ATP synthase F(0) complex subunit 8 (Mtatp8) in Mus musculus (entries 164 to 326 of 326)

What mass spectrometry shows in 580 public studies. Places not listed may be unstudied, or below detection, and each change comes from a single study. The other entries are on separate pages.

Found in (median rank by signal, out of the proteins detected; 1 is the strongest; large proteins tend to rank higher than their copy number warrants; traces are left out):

peritoneal exudate cells	no. 1800 of 4700 (1 study)
late 1-cell embryo	no. 1900 of 5200 (2 studies, 1600 to 2300)
adipose tissue	no. 2200 of 6500 (1 study)
B16-F10 cells	no. 2400 of 7400 (1 study)
alveolar macrophages	no. 1800 of 4000 (1 study)
immortalized bone marrow-derived macrophages	no. 1700 of 3500 (3 studies, 1600 to 1900)
kidney medullary cells	no. 1800 of 4200 (1 study)
colon epithelium (Mus musculus with Citrobacter rodentium)	no. 2300 of 6300 (1 study)
mast cells	no. 2400 of 6600 (1 study)
MII oocytes	no. 2100 of 5200 (2 studies, 1600 to 2600)
fibroblasts	no. 2000 of 4800 (1 study)
MutuDC cells	no. 2400 of 6400 (1 study)
Hoxb8-FL cells	no. 1500 of 2600 (1 study)
RAW264.7 cells (Mus musculus with Streptococcus suis)	no. 1600 of 2800 (1 study)
hippocampal neurons	no. 2600 of 7300 (2 studies, 1500 to 3700)
8-cell embryo	no. 1900 of 3900 (2 studies, 1400 to 2400)
T cells	no. 2300 of 5700 (2 studies, 2300 to 2400)
peritoneal mast cells	no. 2100 of 4700 (1 study)
late 2-cell embryo	no. 2200 of 5200 (2 studies, 2200 to 2300)
retinal progenitor cells	no. 2200 of 4700 (1 study)
C2C12 cells	no. 2500 of 6100 (2 studies, 920 to 4100)
small intestine	no. 2500 of 6000 (2 studies, 1600 to 3300)
cultured microglia	no. 2700 of 7000 (1 study)
Ba/F3 cells	no. 2400 of 5300 (2 studies, 2000 to 2700)
kidney tubules	no. 2700 of 6600 (1 study)
alveolar type 2 cells	no. 2100 of 3700 (1 study)
hippocampal graft (Homo sapiens with Mus musculus)	no. 3100 of 7600 (1 study)
cortico-hippocampal neurons	no. 2200 of 3800 (1 study)
J774A.1 cells	no. 2800 of 5900 (1 study)
prefrontal cortex	no. 2700 of 5700 (2 studies, 2400 to 3100)
CD4+ T cells	no. 3000 of 7100 (6 studies, 480 to 4400)
muscle-tendon junction	no. 2200 of 3400 (1 study)
lung tumor	no. 2600 of 5000 (2 studies, 2400 to 2800)
cytotoxic T cells	no. 3100 of 6700 (4 studies, 1700 to 4200)
nucleus pulposus	no. 2600 of 4300 (1 study)
diaphragm	no. 3200 of 6100 (1 study)
liver sinusoidal endothelial cells	no. 3300 of 6500 (1 study)
spinal cord macrophages	no. 4200 of 8400 (1 study)
bone marrow inflammatory monocytes	no. 4000 of 6700 (1 study)
kidney glomerulus	no. 4800 of 8800 (1 study)
forebrain	no. 5200 of 7600 (1 study)

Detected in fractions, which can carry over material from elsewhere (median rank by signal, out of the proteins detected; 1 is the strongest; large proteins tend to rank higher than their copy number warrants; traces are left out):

GT1-7 cells, light organelle pellet	no. 25 of 3500 (1 study)
GT1-7 cells, mitochondria	no. 49 of 3400 (1 study)
inferior colliculus, synaptosome-enriched P2 fraction	no. 88 of 4700 (1 study)
striatum, synaptic mitochondria	no. 54 of 1000 (1 study)
cortical neuron soma, soma	no. 140 of 5800 (1 study)
striatum, synaptic membranes	no. 95 of 2400 (1 study)
brain, mitochondrial-derived vesicles	no. 42 of 330 (1 study)
hippocampus, synaptosomes	no. 180 of 4800 (5 studies, 10 to 1300)
cerebral cortex, synaptoneurosomes	no. 140 of 2300 (1 study)
heart, mitochondria	no. 120 of 890 (14 studies, middle half 65 to 160)
cortical neuron neurites, neurites	no. 270 of 4500 (1 study)
stem cells, chromatin	no. 270 of 4300 (1 study)
brain, myelin	no. 110 of 550 (3 studies, 81 to 120)
skeletal muscle, myofibrillar fraction	no. 170 of 1100 (1 study)
kidney tubular epithelial cells, mitochondria	no. 190 of 1400 (1 study)
brain, synaptosomes	no. 220 of 1800 (1 study)
skeletal muscle, mitochondria	no. 150 of 800 (2 studies, 120 to 180)
skeletal muscle, soluble fraction	no. 300 of 3100 (1 study)
liver, mitochondria	no. 210 of 1400 (7 studies, 100 to 460)
striatum, synaptosomes	no. 500 of 7800 (1 study)
splenic dendritic cells, intracellular compartment	no. 240 of 1500 (1 study)
striatum, extracellular vesicles	no. 170 of 790 (1 study)
embryonic stem cells, nucleus	no. 510 of 6700 (1 study)
heart, decellularized extracellular matrix	no. 330 of 2600 (1 study)
kidney, mitochondria	no. 260 of 1100 (2 studies, 120 to 400)
brain, mitochondria	no. 390 of 2400 (3 studies, 10 to 450)
cerebral cortex, synaptosomes	no. 650 of 6400 (2 studies, 240 to 1100)
skeletal muscle, insoluble fraction	no. 350 of 1800 (1 study)
small intestinal epithelial cells, membranes	no. 720 of 6400 (1 study)
bone marrow, membranes	no. 850 of 8500 (1 study)
brown adipose tissue, mitochondria	no. 320 of 1100 (3 studies, 180 to 330)
retina, membranes	no. 500 of 2600 (2 studies, 180 to 820)
liver, membranes	no. 610 of 3500 (1 study)
intestinal organoids, mitochondria	no. 530 of 2700 (1 study)
heart, membranes	no. 670 of 3800 (2 studies, 24 to 1300)
synaptosomes	no. 580 of 2300 (2 studies, 430 to 730)
gonadal white adipocytes, culture medium	no. 1200 of 6900 (1 study)
hippocampus, P2 membrane fraction	no. 780 of 2900 (1 study)
liver, cytoplasm	no. 1200 of 6600 (1 study)
kidney, nuclear extract	no. 1400 of 7200 (1 study)
liver, nuclear extract	no. 1400 of 6500 (1 study)
cerebral cortex, cytosol	no. 1600 of 8200 (1 study)

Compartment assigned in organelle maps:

mitochondrion	liver, E14TG2a cells

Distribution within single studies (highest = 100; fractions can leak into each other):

heart mitochondria 100, liver mitochondria 47, kidney mitochondria 31, brown adipose tissue mitochondria 10
BV-2 cells 100, microglia 85, cultured microglia 21
heart 100, brain 39, skeletal muscle 31, stomach 18, down to small intestine 2
dorsal spinal cord 100
fractions of 4T1 cells: 2800 g pellet 100, blebbisomes 92, motile vesicles 49, large extracellular vesicles 24, down to small extracellular vesicles 1

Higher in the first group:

activated vs naive — primary B cells from mouse lymph nodes — 7.1-fold (n=3)
anti-IgM (40 h) vs naive — B cells purified from lymph nodes of adult C57BL/6 mice — 3.3-fold (n=3)
anti-IgM + anti-CD40 (40 h) vs naive — B cells purified from lymph nodes of adult C57BL/6 mice — 3.4-fold (n=3)
anti-IgM + anti-CD40 + IL-4 (40 h) vs naive — B cells purified from lymph nodes of adult C57BL/6 mice — 2.8-fold (n=3)
anti-IgM + IL-4 (40 h) vs naive — B cells purified from lymph nodes of adult C57BL/6 mice — 1.9-fold (n=3)
leukemia with heterozygous mutant IL7R vs control pro/pre-B cells — sorted CD45-intermediate B220-intermediate IgM-negative pro- and pre-B cell precursors from bone marrow of mice — quantified only in IL7R het leukemia (n=3)
leukemia with homozygous mutant IL7R vs control pro/pre-B cells — sorted CD45-intermediate B220-intermediate IgM-negative pro- and pre-B cell precursors from bone marrow of mice — quantified only in IL7R hom leukemia (n=3)
4 weeks vs 1 week of age — brain of C57BL/6J mice — 5.5-fold (n=9)
cold (6 °C) for 24 h vs thermoneutrality (30 °C) — crude mitochondrial fraction from brown adipose tissue of adult mice — 1.6-fold (n=3)
Emc3 knockout vs floxed control — brown adipose tissue of mice — 1.5-fold (n=3)
oxaliplatin (25 uM, 48 h) vs vehicle — cultured dorsal root ganglion explants of adult wild-type mice — 1.7-fold (n=4)
4 weeks vs 1 week of age — kidney of C57BL/6J mice — 9.3-fold (n=10)
IgE and IL-33 vs untreated — cultured primary mouse mast cells — 1.5-fold (n=4)
24 h 2D culture of primary hepatocytes vs whole liver — primary hepatocytes isolated from liver of adult male C57BL/6NTac mice and 2D-cultured vs liver of adult male C57BL/6NTac mice — 1.9-fold (n=8)
early diplotene vs late pachytene spermatocytes — sorted male germ cells from mouse testis — 1.8-fold (n=3)
4 weeks vs 1 week of age — spleen of C57BL/6J mice — 2.7-fold (n=10)
cold (5 °C) vs thermoneutral (30 °C), 3 weeks — subcutaneous white adipose tissue of male C57BL/6J mice — 1.7-fold (n=5)
smooth muscle-specific LRP1 knockout vs wild type — superior mesenteric artery of 14-week-old mice — 5.2-fold (n=4)

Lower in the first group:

Lactobacillus reuteri lysate vs untreated, day 8 of differentiation — 3T3-L1 adipocytes differentiated in culture — 2.1-fold (n=4)
FOXK1 overexpression vs empty vector, both activated with CD3/CD28 for 48 h — primary CD4+ T cells from mice transduced with a Foxk1 vector vs primary CD4+ T cells from mice transduced with an empty vector — 2.6-fold (n=4)
D-alpha-hydroxybutyrate vs control — activated CD8+ T cells isolated from spleen and lymph nodes of mice — 5.2-fold (n=3)
CD3/CD28 stimulation for 48 h vs not stimulated, Foxk1 knockout — CD8+ T cells from wild-type mice — 4.2-fold (n=4)
DSS colitis day 10 vs healthy — decellularized extracellular matrix of colon from mice — quantified only in healthy (n=5)
wild-type C. rodentium-attached cells (6 dpi) vs uninfected — EpCAM+ colonic epithelial cells sorted from distal colon of C57BL/6 mice — 1.5-fold (n=3)
CRM12 C. rodentium-attached cells (6 dpi) vs uninfected — EpCAM+ colonic epithelial cells sorted from distal colon of C57BL/6 mice — 1.4-fold (n=3)
Usp30 knockout vs wild type, IL-2 maintained — in vitro activated cytotoxic T lymphocytes from mouse, maintained in IL-2 — 7.7-fold (n=4)
Usp30 knockout vs wild type, both restimulated with anti-CD3 for 4.5 h — in vitro activated cytotoxic T lymphocytes from mouse, maintained in IL-2 — 3.6-fold (n=4)
Usp30 knockout vs wild type, both restimulated with anti-CD3 for 4.5 h plus cycloheximide — in vitro activated cytotoxic T lymphocytes from mouse, maintained in IL-2 — 7.2-fold (n=4)
epiblast-like cells (48 h differentiation) vs naive embryonic stem cells, both wild type — epiblast-like cells differentiated for 48 h from mouse J1 embryonic stem cells vs naive mouse J1 embryonic stem cells cultured in 2i/LIF — 1.5-fold (n=3)
Ssbp1 knockout vs control — ultrapure mitochondria isolated from hearts of 17-week-old mice — 2.2-fold (n=5)
heterozygous Chchd10 mutant knock-in vs wild type — heart tissue of mice — 2.1-fold (n=4)
Polrmt knockout vs control — Percoll-purified mitochondria from hearts of mice — 4.3-fold (n=9)
Tfam knockout vs control — Percoll-purified mitochondria from hearts of mice — 3.3-fold (n=2)
Lrpprc knockout vs control — Percoll-purified mitochondria from hearts of mice — 3.8-fold (n=3)
Lrpprc knockout vs control at 7 weeks of age — Percoll-purified mitochondria from hearts of mice — 1.6-fold (n=4)
AAV wild-type Rbm20 vs PBS, in wild-type mice — hearts of mice — 1.3-fold (n=4)
Taz knockout vs wild type, both on regular chow — heart of mice fed regular chow or nicotinamide riboside chow — 1.8-fold (n=6)
LPS (6 h) vs untreated, in MARCKS knockout cells — immortalized mouse macrophages with CRISPR MARCKS knockout — 2.3-fold (n=3)
LPS (24 h) vs untreated, in MARCKS knockout cells — immortalized mouse macrophages with CRISPR MARCKS knockout — 3.6-fold (n=3)
high-fat diet-induced obesity vs chow-fed control — inguinal white adipose tissue of adult male C57BL/6J mice — 2.3-fold (n=5)
wild-type Citrobacter rodentium infection vs uninfected — intestinal epithelial cells isolated from the colon of mice — 1.4-fold (n=2)
unilateral ureteral obstruction vs sham operation — kidney of adult mice — 3.7-fold (n=5)
liver-specific Uox knockout vs control — kidney of mice with hepatocyte-specific Uox deletion and control mice — 1.6-fold (n=6)
DEN-induced tumor vs nontumor tissue of DEN-treated mice — mitochondria isolated from liver of adult C3H/HeJ mice — 1.6-fold (n=9)
IMT vs vehicle, both on a chow diet — liver tissue of adult male C57BL/6N mice on a chow diet — 1.8-fold (n=3)
IMT vs vehicle, both on a high-fat diet — liver tissue of adult male C57BL/6N mice on a high-fat diet — 1.6-fold (n=3)
hepatocyte Tsc1 knockout with RagA GTP vs wild type — livers of adult female mice after 24 h fasting — 1.4-fold (n=4)
high-fat diet with ethanol in drinking water vs untreated — peptidisc membrane protein library from liver of mice — 2.3-fold (n=3)
hepatocyte-specific Atg7 knockout vs control — cytoplasmic fraction of livers from 3-month-old C57BL/6 mice — 2-fold
hepatocyte Atg7 knockout with p62 S351A vs control — cytoplasmic fraction of livers from 3-month-old C57BL/6 mice — 2.1-fold
bleomycin vs saline, in Vcan heterozygous mice — lung tissue of mice — 2.7-fold (n=3)
4F mini-oocytes (day 21) vs in vivo fully grown oocytes — oocyte-like cells (mini-oocytes) induced in culture from mouse embryonic stem cells vs fully grown oocytes collected from ovaries of mice — 1.8-fold (n=3)
valinomycin vs vehicle — mouse NIH-3T3 fibroblasts — 2-fold (n=3)
Mfn2 knockout vs control, at 8 weeks — YFP-high sorted Purkinje neurons of mice — 1.6-fold (n=3)
IFN-γ activation vs resting — phagosomes isolated from RAW264.7 mouse macrophages — quantified only in resting (n=3)
round spermatids vs late diplotene spermatocytes — sorted male germ cells from mouse testis — 1.5-fold (n=3)
CAG-TFAM overexpression vs control — skeletal muscle of C57BL/6N mice — 4.3-fold (n=4)

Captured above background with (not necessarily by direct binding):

FLAG knock-in pull-down vs control pull-down — anti-FLAG pull-downs from testis of adult mice — quantified only in FLAG knock-in (n=2)

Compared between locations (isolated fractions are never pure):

MoVes vs small EVs — extracellular vesicles from mouse 4T1 breast cancer cells — 71-fold higher (n=3)
MoVes vs large EVs — extracellular vesicles from mouse 4T1 breast cancer cells — 1.8-fold higher (n=3)
MDVs vs parental mitochondria, PINK1 wild-type — Mus musculus brain — 11-fold higher (n=3)
MDVs vs parental mitochondria, PINK1 knockout — Mus musculus brain — 9.7-fold higher (n=3)
isolated brain endothelial cells vs full brain tissue — Mus musculus — 2.4-fold lower (n=4)
dorsal spinal cord vs dorsal root ganglia — Mus musculus — quantified only in Spinal cord (n=6)
heart vs brown adipose tissue — Mus musculus mitochondria — 11-fold higher (n=5)
kidney vs liver, ZT7 — Mus musculus nuclear extract — 3.1-fold higher (n=3)
kidney vs liver, ZT10 — Mus musculus nuclear extract — 2.8-fold higher (n=3)
left atrium vs left ventricle — heart tissue of mice — 1.6-fold lower (n=3)
liver vs heart — Mus musculus mitochondria — 2.1-fold lower (n=5)
lung vs liver — Mus musculus membranes — 9.6-fold lower (n=3)
lung vs liver, ZT7 — Mus musculus nuclear extract — 1.9-fold higher (n=3)
outer nuclear layer vs photoreceptor segments, in control mice — Mus musculus — 12-fold lower (n=6)
right atrium vs right ventricle — heart tissue of mice — 1.6-fold lower (n=3)
epithelial cell-enriched fraction vs whole jejunum tissue — Mus musculus — 1.5-fold higher (n=9)